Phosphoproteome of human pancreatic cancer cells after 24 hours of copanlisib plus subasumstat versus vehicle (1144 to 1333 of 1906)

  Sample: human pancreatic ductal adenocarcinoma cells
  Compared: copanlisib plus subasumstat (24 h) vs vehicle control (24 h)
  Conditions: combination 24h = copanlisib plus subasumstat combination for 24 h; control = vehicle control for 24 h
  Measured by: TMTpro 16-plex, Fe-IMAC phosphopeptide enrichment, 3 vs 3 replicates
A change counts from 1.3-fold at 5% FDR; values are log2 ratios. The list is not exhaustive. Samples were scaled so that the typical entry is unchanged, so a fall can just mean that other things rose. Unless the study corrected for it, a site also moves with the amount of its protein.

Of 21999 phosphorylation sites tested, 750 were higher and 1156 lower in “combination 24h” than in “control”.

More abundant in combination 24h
  INO80B S127, INO80 complex subunit B [Q9C086] — +0.7, 3/3 agree
  TUBB2A S172, Tubulin beta-2A chain [Q13885] — +0.7, 3/3 agree
  TP53BP1 S1101, TP53-binding protein 1 [Q12888] — +0.7, 3/3 agree
  PTBP1 S459, Polypyrimidine tract-binding protein 1 [P26599] — +0.7, 3/3 agree
  CHD4 S1531, Chromodomain-helicase-DNA-binding protein 4 [Q14839] — +0.7, 3/3 agree
  CHD2 S129, Chromodomain-helicase-DNA-binding protein 2 [O14647] — +0.7, 3/3 agree
  BOD1L1 S1108, Biorientation of chromosomes in cell division protein 1-like 1 [Q8NFC6] — +0.7, 3/3 agree
  RETREG2 T279, Reticulophagy regulator 2 [Q8NC44] — +0.7, 3/3 agree
  KAT14 T431 and/or S433 and/or S436, Cysteine-rich protein 2-binding protein [Q9H8E8] — +0.7, 3/3 agree
  TOP2B S1550, DNA topoisomerase 2-beta [Q02880] — +0.7, 3/3 agree
  MAP3K11 S783, Mitogen-activated protein kinase kinase kinase 11 [Q16584] — +0.7, 3/3 agree
  RANBP2 S2668, E3 SUMO-protein ligase RanBP2 [P49792] — +0.7, 3/3 agree
  VAPB S206, Vesicle-associated membrane protein-associated protein B/C [O95292] — +0.7, 3/3 agree
  CLMN S635, Calmin [Q96JQ2] — +0.7, 3/3 agree
  BLTP1 S2603, Bridge-like lipid transfer protein family member 1 [Q2LD37] — +0.7, 3/3 agree
  KDM5A S1330, Lysine-specific demethylase 5A [P29375] — +0.7, 3/3 agree
  PLEKHG2 S482, Pleckstrin homology domain-containing family G member 2 [Q9H7P9] — +0.7, 3/3 agree
  NIN S1538, Ninein [Q8N4C6] — +0.7, 3/3 agree
  CHD2 S207 and/or S208, Chromodomain-helicase-DNA-binding protein 2 [O14647] — +0.7, 3/3 agree
  BNIP3L S64, BCL2/adenovirus E1B 19 kDa protein-interacting protein 3-like [O60238] — +0.7, 3/3 agree
  SQSTM1 S284, Sequestosome-1 [Q13501] — +0.7, 3/3 agree
  EPS8 S667, Epidermal growth factor receptor kinase substrate 8 [Q12929] — +0.7, 3/3 agree
  BRD9 T139, Bromodomain-containing protein 9 [Q9H8M2] — +0.7, 3/3 agree
  FBRS S261, Probable fibrosin-1 [Q9HAH7] — +0.7, 3/3 agree
  TP53BP1 T543, TP53-binding protein 1 [Q12888] — +0.7, 3/3 agree
  RETREG2 S281, Reticulophagy regulator 2 [Q8NC44] — +0.7, 3/3 agree
  LMNB1 T575, Lamin-B1 [P20700] — +0.7, 3/3 agree
  PLEC S4406, Plectin [Q15149] — +0.7, 3/3 agree
  NFIC S275, Nuclear factor 1 C-type [P08651] — +0.7, 3/3 agree
  FLNA S968, Filamin-A [P21333] — +0.7, 3/3 agree
  STOML2 S345, Stomatin-like protein 2, mitochondrial [Q9UJZ1] — +0.7, 3/3 agree
  PRKDC S2789, DNA-dependent protein kinase catalytic subunit [P78527] — +0.7, 3/3 agree
  ZFP28 S867, Zinc finger protein 28 homolog [Q8NHY6] — +0.7, 3/3 agree
  BOK S8, Bcl-2-related ovarian killer protein [Q9UMX3] — +0.7, 3/3 agree
  MCM3 S728, DNA replication licensing factor MCM3 [P25205] — +0.7, 3/3 agree
  JAG1 S1210, Protein jagged-1 [P78504] — +0.7, 3/3 agree
  KRT18 S305, Keratin, type I cytoskeletal 18 [P05783] — +0.7, 3/3 agree
  BYSL S414, Bystin [Q13895] — +0.7, 3/3 agree
  ANXA1 S173, Annexin A1 [P04083] — +0.7, 3/3 agree
  LRRFIP1 S768, Leucine-rich repeat flightless-interacting protein 1 [Q32MZ4] — +0.7, 3/3 agree
  HNRNPA0 S280, Heterogeneous nuclear ribonucleoprotein A0 [Q13151] — +0.7, 3/3 agree
  RAB32 S152, Ras-related protein Rab-32 [Q13637] — +0.7, 3/3 agree
  TUBA1B S439, Tubulin alpha-1B chain [P68363] — +0.7, 3/3 agree
  IER3 S31, Radiation-inducible immediate-early gene IEX-1 [P46695] — +0.7, 3/3 agree
  CDK16 S138, Cyclin-dependent kinase 16 [Q00536] — +0.7, 3/3 agree
  SRCIN1 S165, SRC kinase signaling inhibitor 1 [Q9C0H9] — +0.7, 3/3 agree
  TMPO S168, Lamina-associated polypeptide 2, isoforms beta/gamma [P42167] — +0.7, 3/3 agree
  TAF9B T157, Transcription initiation factor TFIID subunit 9B [Q9HBM6] — +0.7, 3/3 agree
  ATXN7L1 S38, Ataxin-7-like protein 1 [Q9ULK2] — +0.7, 3/3 agree
  ASF1A S165, Histone chaperone ASF1A [Q9Y294] — +0.7, 3/3 agree
  SRSF4 S402 and/or S404 and/or S406, Serine/arginine-rich splicing factor 4 [Q08170] — +0.7, 3/3 agree
  TP53BP1 S635, TP53-binding protein 1 [Q12888] — +0.7, 3/3 agree
  HSD17B4 S318, Peroxisomal multifunctional enzyme type 2 [P51659] — +0.7, 3/3 agree
  TP53BP1 T1056, TP53-binding protein 1 [Q12888] — +0.7, 3/3 agree
  LMNA S17, Prelamin-A/C [P02545] — +0.7, 3/3 agree
  L1RE1 S18, LINE-1 retrotransposable element ORF1 protein [Q9UN81] — +0.7, 3/3 agree
  HEATR6 S643, HEAT repeat-containing protein 6 [Q6AI08] — +0.7, 3/3 agree
  CUL4B S142, Cullin-4B [Q13620] — +0.7, 3/3 agree
  TGFB1I1 S137, Transforming growth factor beta-1-induced transcript 1 protein [O43294] — +0.7, 3/3 agree
  MCM3AP S1926, Germinal-center associated nuclear protein [O60318] — +0.7, 3/3 agree
  TOPORS T173, E3 ubiquitin-protein ligase Topors [Q9NS56] — +0.7, 3/3 agree
  RPS19BP1 T122, Active regulator of SIRT1 [Q86WX3] — +0.7, 3/3 agree
  RANBP2 S2251, E3 SUMO-protein ligase RanBP2 [P49792] — +0.7, 3/3 agree
  RANBP2 S2246, E3 SUMO-protein ligase RanBP2 [P49792] — +0.7, 3/3 agree
  TGOLN2 S71, Trans-Golgi network integral membrane protein 2 [O43493] — +0.7, 3/3 agree
  FASTKD2 S708, FAST kinase domain-containing protein 2, mitochondrial [Q9NYY8] — +0.7, 3/3 agree
  STOML2 S330, Stomatin-like protein 2, mitochondrial [Q9UJZ1] — +0.7, 3/3 agree
  KLF13 S283, Krueppel-like factor 13 [Q9Y2Y9] — +0.7, 3/3 agree
  RFX3 S155, Transcription factor RFX3 [P48380] — +0.7, 3/3 agree
  ZMYND8 S478, MYND-type zinc finger-containing chromatin reader ZMYND8 [Q9ULU4] — +0.7, 3/3 agree
  ATXN7L1 S437 and/or S438, Ataxin-7-like protein 1 [Q9ULK2] — +0.7, 3/3 agree
  EP400 S729, E1A-binding protein p400 [Q96L91] — +0.7, 3/3 agree
  AHDC1 T99, Transcription factor Gibbin [Q5TGY3] — +0.7, 3/3 agree
  DIMT1 S292, Dimethyladenosine transferase [Q9UNQ2] — +0.7, 3/3 agree
  TGOLN2 S351, Trans-Golgi network integral membrane protein 2 [O43493] — +0.7, 3/3 agree
  PML S565, Protein PML [P29590] — +0.7, 3/3 agree
  NUP98 S612, Nuclear pore complex protein Nup98-Nup96 [P52948] — +0.7, 3/3 agree
  IRF2BP2 S131, Interferon regulatory factor 2-binding protein 2 [Q7Z5L9] — +0.7, 3/3 agree
  MIA3 S727, Transport and Golgi organization protein 1 homolog [Q5JRA6] — +0.7, 3/3 agree
  TMEM192 S230, Transmembrane protein 192 [Q8IY95] — +0.7, 3/3 agree
  HNRNPAB S81, Heterogeneous nuclear ribonucleoprotein A/B [Q99729] — +0.7, 3/3 agree
  NIPBL S280, Nipped-B-like protein [Q6KC79] — +0.7, 3/3 agree
  BCLAF1 S268, Bcl-2-associated transcription factor 1 [Q9NYF8] — +0.7, 3/3 agree
  CENPI S284, Centromere protein I [Q92674] — +0.6, 3/3 agree
  ACBD5 S200, Acyl-CoA-binding domain-containing protein 5 [Q5T8D3] — +0.6, 3/3 agree
  RABL6 S454, Rab-like protein 6 [Q3YEC7] — +0.6, 3/3 agree
  BCL2L13 S288, Bcl-2-like protein 13 [Q9BXK5] — +0.6, 3/3 agree
  TP53BP1 S630, TP53-binding protein 1 [Q12888] — +0.6, 3/3 agree
  KHSRP T100, Far upstream element-binding protein 2 [Q92945] — +0.6, 3/3 agree
  CEP120 T400, Centrosomal protein of 120 kDa [Q8N960] — +0.6, 3/3 agree
  RPL17 S111, 60S ribosomal protein L17 [P18621] — +0.6, 3/3 agree
  TP53BP1 S640, TP53-binding protein 1 [Q12888] — +0.6, 3/3 agree
  STRIP1 S390, Striatin-interacting protein 1 [Q5VSL9] — +0.6, 3/3 agree
  STK3 T174, Serine/threonine-protein kinase 3 [Q13188] — +0.6, 3/3 agree
  BOD1L1 S2986, Biorientation of chromosomes in cell division protein 1-like 1 [Q8NFC6] — +0.6, 3/3 agree

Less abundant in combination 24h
  MYBL2 T487, Myb-related protein B [P10244] — -1.0, 3/3 agree
  PKMYT1 S160, Membrane-associated tyrosine- and threonine-specific cdc2-inhibitory kinase [Q99640] — -1.0, 3/3 agree
  TICRR T1250, Treslin [Q7Z2Z1] — -1.0, 3/3 agree
  CHAF1A S873, Chromatin assembly factor 1 subunit A [Q13111] — -1.0, 3/3 agree
  TCOF1 T1270, Treacle protein [Q13428] — -1.0, 3/3 agree
  POLQ T1584, DNA polymerase theta [O75417] — -1.0, 3/3 agree
  GPATCH8 T1115, G patch domain-containing protein 8 [Q9UKJ3] — -1.0, 3/3 agree
  CDC42EP4 S138, Cdc42 effector protein 4 [Q9H3Q1] — -1.0, 3/3 agree
  CENPL S38, Centromere protein L [Q8N0S6] — -1.0, 2/2 agree
  MYNN S531 and/or T537, Myoneurin [Q9NPC7] — -1.0, 3/3 agree
  MKI67 S1861, Proliferation marker protein Ki-67 [P46013] — -1.0, 3/3 agree
  DNTTIP2 S434, Deoxynucleotidyltransferase terminal-interacting protein 2 [Q5QJE6] — -1.0, 3/3 agree
  ZNF638 S624, Zinc finger protein 638 [Q14966] — -1.0, 3/3 agree
  C2CD2L S468, Phospholipid transfer protein C2CD2L [O14523] — -1.0, 3/3 agree
  TOP2A S1106, DNA topoisomerase 2-alpha [P11388] — -1.0, 3/3 agree
  TCOF1 S381, Treacle protein [Q13428] — -1.0, 3/3 agree
  AHCTF1 T1369, Protein ELYS [Q8WYP5] — -1.0, 3/3 agree
  mkl1 S41, MKL/myocardin-like protein 1 [W0Z7M9] — -1.0, 2/2 agree
  AHNAK Y5836, Neuroblast differentiation-associated protein AHNAK [Q09666] — -1.0, 3/3 agree
  RIF1 S1162, Telomere-associated protein RIF1 [Q5UIP0] — -1.0, 3/3 agree
  CDCA7L S162, Cell division cycle-associated 7-like protein [Q96GN5] — -1.0, 2/2 agree
  SCRIB S1232, Protein scribble homolog [A0A0G2JNZ2] — -1.0, 3/3 agree
  MYBBP1A S1248, Myb-binding protein 1A [Q9BQG0] — -1.0, 3/3 agree
  VEZF1 S197, Vascular endothelial zinc finger 1 [Q14119] — -1.0, 3/3 agree
  TET3 T792, Methylcytosine dioxygenase TET3 [O43151] — -1.0, 3/3 agree
  ASPM S14, Abnormal spindle-like microcephaly-associated protein [Q8IZT6] — -1.0, 3/3 agree
  LEMD3 S907, Inner nuclear membrane protein Man1 [Q9Y2U8] — -1.0, 3/3 agree
  ABCC4 S629, ATP-binding cassette sub-family C member 4 [O15439] — -1.0, 3/3 agree
  USP36 S952, Ubiquitin carboxyl-terminal hydrolase 36 [Q9P275] — -1.0, 3/3 agree
  PTPN2 S304, Tyrosine-protein phosphatase non-receptor type 2 [P17706] — -1.0, 3/3 agree
  ERRFI1 S249, ERBB receptor feedback inhibitor 1 [Q9UJM3] — -1.0, 2/2 agree
  NCAPH S87, Condensin complex subunit 2 [Q15003] — -1.0, 3/3 agree
  CDC25B S230, M-phase inducer phosphatase 2 [P30305] — -1.0, 3/3 agree
  SLC6A12 S599, Sodium- and chloride-dependent betaine transporter [P48065] — -1.0, 3/3 agree
  UTP14A S14, U3 small nucleolar RNA-associated protein 14 homolog A [Q9BVJ6] — -1.0, 3/3 agree
  ANAPC1 S563, Anaphase-promoting complex subunit 1 [Q9H1A4] — -1.0, 3/3 agree
  CLSPN S1156, Claspin [Q9HAW4] — -1.0, 3/3 agree
  PRRC2B S563, Protein PRRC2B [Q5JSZ5] — -1.0, 3/3 agree
  SMARCA4 S1382, Transcription activator BRG1 [P51532] — -1.0, 3/3 agree
  BPTF S1231, Nucleosome-remodeling factor subunit BPTF [Q12830] — -1.0, 3/3 agree
  TOPBP1 S864, DNA topoisomerase 2-binding protein 1 [Q92547] — -1.0, 3/3 agree
  LIN54 S310, Protein lin-54 homolog [Q6MZP7] — -1.0, 3/3 agree
  EPB41 Y660, Protein 4.1 [P11171] — -1.0, 2/2 agree
  PIAS1 S503, E3 SUMO-protein ligase PIAS1 [O75925] — -1.0, 3/3 agree
  ZNF281 S620, Zinc finger protein 281 [Q9Y2X9] — -1.0, 3/3 agree
  TCOF1 S611, Treacle protein [Q13428] — -1.0, 3/3 agree
  C2CD5 S852, C2 domain-containing protein 5 [Q86YS7] — -1.0, 3/3 agree
  PLEKHM2 S334, Pleckstrin homology domain-containing family M member 2 [Q8IWE5] — -1.0, 2/2 agree
  MICAL3 S1337, [F-actin]-monooxygenase MICAL3 [Q7RTP6] — -1.0, 3/3 agree
  PDE3B S279, cGMP-inhibited 3',5'-cyclic phosphodiesterase 3B [Q13370] — -1.0, 2/2 agree
  EDC3 S131, Enhancer of mRNA-decapping protein 3 [Q96F86] — -1.0, 3/3 agree
  RAD51AP1 S120, RAD51-associated protein 1 [Q96B01] — -1.0, 3/3 agree
  SPTY2D1 S470, Protein SPT2 homolog [Q68D10] — -1.0, 3/3 agree
  UBAP2L S477, Ubiquitin-associated protein 2-like [Q14157] — -1.0, 3/3 agree
  CDC20 T106, Cell division cycle protein 20 homolog [Q12834] — -1.0, 3/3 agree
  CENPF T1541, Centromere protein F [P49454] — -0.9, 3/3 agree
  MTOR S2478 and/or S2481, Serine/threonine-protein kinase mTOR [P42345] — -0.9, 3/3 agree
  NCL S67, Nucleolin [P19338] — -0.9, 3/3 agree
  ANLN S65, Anillin [Q9NQW6] — -0.9, 3/3 agree
  NSD2 T544, Histone-lysine N-methyltransferase NSD2 [O96028] — -0.9, 3/3 agree
  UHRF1 S91, E3 ubiquitin-protein ligase UHRF1 [Q96T88] — -0.9, 3/3 agree
  ANKZF1 S361, tRNA endonuclease ANKZF1 [Q9H8Y5] — -0.9, 3/3 agree
  NCAPH S432, Condensin complex subunit 2 [Q15003] — -0.9, 3/3 agree
  PTPN1 S365, Tyrosine-protein phosphatase non-receptor type 1 [P18031] — -0.9, 3/3 agree
  ZNF318 S1971, Zinc finger protein 318 [Q5VUA4] — -0.9, 3/3 agree
  DOT1L S775, Histone-lysine N-methyltransferase, H3 lysine-79 specific [Q8TEK3] — -0.9, 3/3 agree
  CDK1 T14, Cyclin-dependent kinase 1 [P06493] — -0.9, 3/3 agree
  TP53BP1 S862, TP53-binding protein 1 [Q12888] — -0.9, 3/3 agree
  KNL1 S32, Outer kinetochore KNL1 complex subunit KNL1 [Q8NG31] — -0.9, 3/3 agree
  ANLN S323, Anillin [Q9NQW6] — -0.9, 3/3 agree
  ZNF217 S795, Zinc finger protein 217 [O75362] — -0.9, 3/3 agree
  NHSL3 S421, NHS-like protein 3 [Q9P206] — -0.9, 2/2 agree
  MGA S1457, MAX gene-associated protein [Q8IWI9] — -0.9, 3/3 agree
  SATB1 S38, DNA-binding protein SATB1 [Q01826] — -0.9, 3/3 agree
  GNAS S271, GNAS complex locus [A0A590UJ46] — -0.9, 3/3 agree
  TFAP2A S102, Transcription factor AP-2-alpha [P05549] — -0.9, 3/3 agree
  RFLNB S6, Refilin-B [Q8N5W9] — -0.9, 3/3 agree
  NUFIP2 S572, FMR1-interacting protein NUFIP2 [Q7Z417] — -0.9, 3/3 agree
  GEMIN5 T751, Gem-associated protein 5 [Q8TEQ6] — -0.9, 3/3 agree
  SMARCA5 T113, SWI/SNF-related matrix-associated actin-dependent regulator of chromatin subfamily A member 5 [O60264] — -0.9, 3/3 agree
  BAZ2A S1783, Bromodomain adjacent to zinc finger domain protein 2A [Q9UIF9] — -0.9, 3/3 agree
  ZNF101 S152, Zinc finger protein 101 [Q8IZC7] — -0.9, 3/3 agree
  SSX2IP S293, Afadin- and alpha-actinin-binding protein [Q9Y2D8] — -0.9, 3/3 agree
  MKI67 S2223, Proliferation marker protein Ki-67 [P46013] — -0.9, 3/3 agree
  LMNB1 S395, Lamin-B1 [P20700] — -0.9, 3/3 agree
  TICRR S1314, Treslin [Q7Z2Z1] — -0.9, 3/3 agree
  BMS1 T800, Ribosome biogenesis protein BMS1 homolog [Q14692] — -0.9, 3/3 agree
  FBXO46 S240, F-box only protein 46 [Q6PJ61] — -0.9, 3/3 agree
  RANBP2 S2207, E3 SUMO-protein ligase RanBP2 [P49792] — -0.9, 2/2 agree
  C9orf40 S69, Uncharacterized protein C9orf40 [Q8IXQ3] — -0.9, 3/3 agree
  PIKFYVE S1544, 1-phosphatidylinositol 3-phosphate 5-kinase [Q9Y2I7] — -0.9, 3/3 agree
  MICAL3 S1221, [F-actin]-monooxygenase MICAL3 [Q7RTP6] — -0.9, 3/3 agree
  E2F8 S102, Transcription factor E2F8 [A0AVK6] — -0.9, 3/3 agree
  ERCC6L S969, DNA excision repair protein ERCC-6-like [Q2NKX8] — -0.9, 3/3 agree
  MTREX S40, Exosome RNA helicase MTR4 [P42285] — -0.9, 3/3 agree